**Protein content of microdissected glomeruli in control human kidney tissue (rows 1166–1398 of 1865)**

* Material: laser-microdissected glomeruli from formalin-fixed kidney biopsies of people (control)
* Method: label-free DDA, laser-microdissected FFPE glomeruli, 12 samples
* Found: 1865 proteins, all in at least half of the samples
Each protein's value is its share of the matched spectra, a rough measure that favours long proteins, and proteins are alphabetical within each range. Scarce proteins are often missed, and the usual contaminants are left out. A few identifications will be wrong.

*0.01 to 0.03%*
Symbol	Name
ABAT	4-aminobutyrate aminotransferase, mitochondrial
ADRM1	Proteasomal ubiquitin receptor ADRM1
AFDN	Afadin
AGMAT	Guanidino acid hydrolase, mitochondrial
ALYREF	THO complex subunit 4
APEH	Acylamino-acid-releasing enzyme
APOD	Apolipoprotein D
APOL2	Apolipoprotein L2
ARG1	Arginase-1
ASMTL	Probable bifunctional dTTP/UTP pyrophosphatase/methyltransferase protein
ATP1B3	Sodium/potassium-transporting ATPase subunit beta-3
BST2	Bone marrow stromal antigen 2
C8B	Complement component C8 beta chain
C8G	Complement component C8 gamma chain
CALB1/CALB2	Calbindin
CCAR2	Cell cycle and apoptosis regulator protein 2
CD151	CD151 antigen
CD34	Hematopoietic progenitor cell antigen CD34
CD47	Leukocyte surface antigen CD47
CD9	CD9 antigen
CDS2	Phosphatidate cytidylyltransferase 2
CDV3	Protein CDV3 homolog
CGNL1	Cingulin-like protein 1
CHCHD3	MICOS complex subunit MIC19
CLIC2	Chloride intracellular channel protein 2
COASY	Bifunctional coenzyme A synthase
COPZ1	Coatomer subunit zeta-1
COX6C	Cytochrome c oxidase subunit 6C
COX7A2	Cytochrome c oxidase subunit 7A2, mitochondrial
CSNK2A1/CSNK2A3	Casein kinase II subunit alpha
CYB5B	Cytochrome b5 type B
CYC1	Cytochrome c1, heme protein, mitochondrial
DAB2	Disabled homolog 2
DAZAP1	DAZ-associated protein 1
DDC	Aromatic-L-amino-acid decarboxylase
DDRGK1	DDRGK domain-containing protein 1
DDX6	Probable ATP-dependent RNA helicase DDX6
DHRS7	Dehydrogenase/reductase SDR family member 7
DNAJA1	DnaJ homolog subfamily A member 1
DNPH1	5-hydroxymethyl-dUMP N-hydrolase
DPP6	A-type potassium channel modulatory protein DPP6
DUSP3	Dual specificity protein phosphatase 3
DYNC1LI1	Cytoplasmic dynein 1 light intermediate chain 1
EEF1B2	Elongation factor 1-beta
EHHADH	Peroxisomal bifunctional enzyme
EIF1AY/EIF1AX	Eukaryotic translation initiation factor 1A, Y-chromosomal
EIF2S3/EIF2S3B	Eukaryotic translation initiation factor 2 subunit 3
EPS8L2	Epidermal growth factor receptor kinase substrate 8-like protein 2
F2	Prothrombin
FABP3	Fatty acid-binding protein, heart
FKBP2	Peptidyl-prolyl cis-trans isomerase FKBP2
FKBP5	Peptidyl-prolyl cis-trans isomerase FKBP5
GATD3	Glutamine amidotransferase-like class 1 domain-containing protein 3, mitochondrial
GBP1	Guanylate-binding protein 1
GCN1	Stalled ribosome sensor GCN1
GJA5	Gap junction alpha-5 protein
GNAI3	Guanine nucleotide-binding protein G(i) subunit alpha-3
GNG5B/GNG5	Guanine nucleotide-binding protein G(I)/G(S)/G(O) subunit gamma-5B
GPD2	Glycerol-3-phosphate dehydrogenase, mitochondrial
GPRC5A	Retinoic acid-induced protein 3
GSTM2	Glutathione S-transferase Mu 2
GYG1	Glycogenin-1
HNRNPUL1	Heterogeneous nuclear ribonucleoprotein U-like protein 1
HSDL2	Hydroxysteroid dehydrogenase-like protein 2
IARS1	Isoleucine--tRNA ligase, cytoplasmic
IFITM1/IFITM3/IFITM2	Interferon-induced transmembrane protein 1
IGFBP7	Insulin-like growth factor-binding protein 7
IVD	Isovaleryl-CoA dehydrogenase, mitochondrial
LAMP2	Lysosome-associated membrane glycoprotein 2
LAMTOR1	Ragulator complex protein LAMTOR1
LARS1	Leucine--tRNA ligase, cytoplasmic
LPA	Apolipoprotein(a)
LYPLA1	Acyl-protein thioesterase 1
MFGE8	Lactadherin
MPO	Myeloperoxidase
MTAP	S-methyl-5'-thioadenosine phosphorylase
MYH11	Myosin-11
NDUFA10	NADH dehydrogenase [ubiquinone] 1 alpha subcomplex subunit 10, mitochondrial
NME3	Nucleoside diphosphate kinase 3
NPC2	NPC intracellular cholesterol transporter 2
NRAS/KRAS	GTPase NRas
NT5C	5'(3')-deoxyribonucleotidase, cytosolic type
NUDT21	Cleavage and polyadenylation specificity factor subunit 5
PARP1	Poly [ADP-ribose] polymerase 1
PC	Pyruvate carboxylase, mitochondrial
PCBD1/PCBD2	Pterin-4-alpha-carbinolamine dehydratase
PCCA	Propionyl-CoA carboxylase alpha chain, mitochondrial
PFDN2	Prefoldin subunit 2
PFN2	Profilin-2
PGM1	Phosphoglucomutase-1
PKP4	Plakophilin-4
PLP2	Proteolipid protein 2
POGLUT3	Protein O-glucosyltransferase 3
PON2	Serum paraoxonase/arylesterase 2
PPA2	Inorganic pyrophosphatase 2, mitochondrial
PRKAR1A/PRKAR1B	cAMP-dependent protein kinase type I-alpha regulatory subunit
PSMD3	26S proteasome non-ATPase regulatory subunit 3
PXDN	Peroxidasin homolog
QKI	KH domain-containing RNA-binding protein QKI
RAB11FIP1/RAB11FIP2	Rab11 family-interacting protein 1
RAB18	Ras-related protein Rab-18
RHOC	Rho-related GTP-binding protein RhoC
ROCK2	Rho-associated protein kinase 2
RPL21	Large ribosomal subunit protein eL21
RPL31	Large ribosomal subunit protein eL31
RPL34	Large ribosomal subunit protein eL34
RPRD1B	Regulation of nuclear pre-mRNA domain-containing protein 1B
RPS10/RPS10P5	Small ribosomal subunit protein eS10
RPS26/RPS26P11	Small ribosomal subunit protein eS26
RUVBL2	RuvB-like 2
SCAMP3	Secretory carrier-associated membrane protein 3
SDCBP	Syntenin-1
SEC24C	Protein transport protein Sec24C
SEC61B	Protein transport protein Sec61 subunit beta
SF1	Splicing factor 1
SF3B3	Splicing factor 3B subunit 3
SH3BGRL3	SH3 domain-binding glutamic acid-rich-like protein 3
SLC25A24	Mitochondrial adenyl nucleotide antiporter SLC25A24
SNRNP200	U5 small nuclear ribonucleoprotein 200 kDa helicase
SNRPD1	Small nuclear ribonucleoprotein Sm D1
SNRPD3	Small nuclear ribonucleoprotein Sm D3
SNRPE	Small nuclear ribonucleoprotein E
SNRPGP15/SNRPG	Putative small nuclear ribonucleoprotein G-like protein 15
SNX12	Sorting nexin-12
SNX5	Sorting nexin-5
SNX6	Sorting nexin-6
SORBS1	Sorbin and SH3 domain-containing protein 1
SPCS2	Signal peptidase complex subunit 2
SPR	Sepiapterin reductase
SRP9	Signal recognition particle 9 kDa protein
SRSF2/SRSF8	Serine/arginine-rich splicing factor 2
SRSF3	Serine/arginine-rich splicing factor 3
SURF4	Surfeit locus protein 4
TBCB	Tubulin-folding cofactor B
TFG	Protein TFG
TGFBR3	Transforming growth factor beta receptor type 3
THBS1/THBS2	Thrombospondin-1
TMED10	Transmembrane emp24 domain-containing protein 10
TMED2	Transmembrane emp24 domain-containing protein 2
TMEM109	Voltage-gated monoatomic cation channel TMEM109
TMOD1/TMOD4	Tropomodulin-1
TMSB10	Thymosin beta-10
TMX4	Thioredoxin-related transmembrane protein 4
TPR	Nucleoprotein TPR
TST	Thiosulfate sulfurtransferase
TWF2	Twinfilin-2
TXNL1	Thioredoxin-like protein 1
VAMP2	Vesicle-associated membrane protein 2
VAMP5	Vesicle-associated membrane protein 5
VAPB	Vesicle-associated membrane protein-associated protein B/C
VTI1A	Vesicle transport through interaction with t-SNAREs homolog 1A
WDR13	WD repeat-containing protein 13
YBX1	Y-box-binding protein 1

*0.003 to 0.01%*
Gene	Protein
ADK	Adenosine kinase
AKR7A3	Aldo-keto reductase family 7 member A3
ALDH1B1	Aldehyde dehydrogenase X, mitochondrial
ALDH3A1/ALDH3B2/ALDH3A2	Aldehyde dehydrogenase, dimeric NADP-preferring
AP1B1	AP-1 complex subunit beta-1
AP3S1	AP-3 complex subunit sigma-1
APOC1	Apolipoprotein C-I
APOC3	Apolipoprotein C-III
ARFIP1	Arfaptin-1
ARPC5L	Actin-related protein 2/3 complex subunit 5-like protein
ATAD3C/ATAD3B	ATPase family AAA domain-containing protein 3C
ATL3	Atlastin-3
ATP6V1G1/ATP6V1G2	V-type proton ATPase subunit G 1
BGN	Biglycan
CAV1	Caveolin-1
CFL2	Cofilin-2
CMAS	N-acylneuraminate cytidylyltransferase
CSNK2B	Casein kinase II subunit beta
CTSB	Cathepsin B
DNAJA2	DnaJ homolog subfamily A member 2
DPEP1	Dipeptidase 1
DTD1	D-aminoacyl-tRNA deacylase 1
EIF1B/EIF1	Eukaryotic translation initiation factor 1b
EIF3D	Eukaryotic translation initiation factor 3 subunit D
EIF3I	Eukaryotic translation initiation factor 3 subunit I
EIF3L	Eukaryotic translation initiation factor 3 subunit L
EPHX2	Bifunctional epoxide hydrolase 2
ERGIC1	Endoplasmic reticulum-Golgi intermediate compartment protein 1
ESAM	Endothelial cell-selective adhesion molecule
EWSR1	RNA-binding protein EWS
FAHD1	Oxaloacetate tautomerase FAHD1, mitochondrial
GARS1	Glycine--tRNA ligase
GGACT	Gamma-glutamylaminecyclotransferase
GGCT	Gamma-glutamylcyclotransferase
GIMAP1	GTPase IMAP family member 1
GLRX	Glutaredoxin-1
GNAZ/GNA12/GNA13	Guanine nucleotide-binding protein G(z) subunit alpha
H2BC1	Histone H2B type 1-A
HMGB2	High mobility group protein B2
IGHV7-4-1	Immunoglobulin heavy variable 7-4-1
ISOC2	Isochorismatase domain-containing protein 2
KBTBD11	Kelch repeat and BTB domain-containing protein 11
LPCAT2	Lysophosphatidylcholine acyltransferase 2
MCAM	Cell surface glycoprotein MUC18
METAP1	Methionine aminopeptidase 1
MGST3	Glutathione S-transferase 3, mitochondrial
MTCH2	Mitochondrial carrier homolog 2
NAXE	NAD(P)H-hydrate epimerase
NDUFA13	NADH dehydrogenase [ubiquinone] 1 alpha subcomplex subunit 13
NDUFB4	NADH dehydrogenase [ubiquinone] 1 beta subcomplex subunit 4
NOL3	Nucleolar protein 3
NRP1	Neuropilin-1
PCYT1A/PCYT1B	Choline-phosphate cytidylyltransferase A
PITPNA	Phosphatidylinositol transfer protein alpha isoform
PML	Protein PML
PSIP1	PC4 and SFRS1-interacting protein
PSMB10	Proteasome subunit beta type-10
PSMB5	Proteasome subunit beta type-5
ROCK1	Rho-associated protein kinase 1
RPL30	Large ribosomal subunit protein eL30
SNTA1	Alpha-1-syntrophin
SNX9	Sorting nexin-9
SWAP70	Switch-associated protein 70
TJP2	Tight junction protein 2
TMED7	Transmembrane emp24 domain-containing protein 7
TMX1	Thioredoxin-related transmembrane protein 1
TOLLIP	Toll-interacting protein
TOM1	Target of Myb1 membrane trafficking protein
TSG101	Tumor susceptibility gene 101 protein
TTC38	Tetratricopeptide repeat protein 38
TYMP	Thymidine phosphorylase
U2AF1	Splicing factor U2AF 35 kDa subunit
UACA	Uveal autoantigen with coiled-coil domains and ankyrin repeats
UFC1	Ubiquitin-fold modifier-conjugating enzyme 1
UQCRHL/UQCRH	Cytochrome b-c1 complex subunit 6-like, mitochondrial
USP14	Ubiquitin carboxyl-terminal hydrolase 14
VPS13C	Intermembrane lipid transfer protein VPS13C
WFS1	Wolframin
WIPF3	WAS/WASL-interacting protein family member 3
YBX3	Y-box-binding protein 3